PF3D7_0626600 Uncharacterized protein in Plasmodium falciparum

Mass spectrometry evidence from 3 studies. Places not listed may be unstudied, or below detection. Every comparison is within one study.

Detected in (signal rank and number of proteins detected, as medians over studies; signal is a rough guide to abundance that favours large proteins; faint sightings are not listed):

  gametocytes [rank 1900 of 4300 (1 study)]
  cultured cells [rank 2700 of 4100 (1 study)]
  asexual blood stage (Plasmodium falciparum with Homo sapiens) [rank 3900 of 5900 (1 study)]

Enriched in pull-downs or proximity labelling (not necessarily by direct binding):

  streptavidin pull-downs from Plasmodium falciparum 3D7-iGP stage III gametocytes grown in human erythrocytes; SPM3-BirA*-GFP pull-down vs parental control pull-down: 2.1-fold (n=3)